== Chlamydomonas reinhardtii CHLRE_02g143000v5 (Glycerol-3-phosphate acyltransferase, chloroplastic) ==

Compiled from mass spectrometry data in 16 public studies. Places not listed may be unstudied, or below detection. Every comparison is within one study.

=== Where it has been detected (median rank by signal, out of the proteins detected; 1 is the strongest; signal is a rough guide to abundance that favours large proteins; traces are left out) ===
- cultured cells — rank 720 of 2400 (14 studies, middle half 640 to 940)

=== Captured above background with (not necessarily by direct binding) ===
- anti-HA pull-downs from Chlamydomonas reinhardtii cells | HA-tagged uL5 pull-down (chloramphenicol) vs untagged control pull-down | 8.4x (n=3)
- anti-HA pull-downs from Chlamydomonas reinhardtii cells | HA-tagged uS3 pull-down (chloramphenicol) vs wild-type untagged control pull-down | 16x (n=3)
- anti-HA pull-downs of plastid ribosomes (uL5c-HA) from Chlamydomonas reinhardtii CC-1690 cells vs anti-HA pull-downs from Chlamydomonas reinhardtii CC-1690 cells without HA-tagged protein | uL5c-HA pull-down vs untagged control, both at 25 °C | quantified only in L5-HA 25C (n=3)
- anti-HA pull-downs of plastid ribosomes (uL5c-HA) from Chlamydomonas reinhardtii CC-1690 cells vs anti-HA pull-downs from Chlamydomonas reinhardtii CC-1690 cells without HA-tagged protein | uL5c-HA pull-down vs untagged control, both after 180 min at 40 °C | 32x (n=3)